**palm3, paralemmin 3 in Danio rerio**

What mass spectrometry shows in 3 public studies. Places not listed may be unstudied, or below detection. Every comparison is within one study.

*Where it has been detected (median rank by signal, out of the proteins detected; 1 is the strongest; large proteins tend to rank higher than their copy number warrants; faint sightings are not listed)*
  ventricle: #2100 of 5000 (1 study)
  atrium: #2400 of 5300 (1 study)
  liver: #2500 of 5200 (1 study)
  larval trunk: #2800 of 5700 (1 study)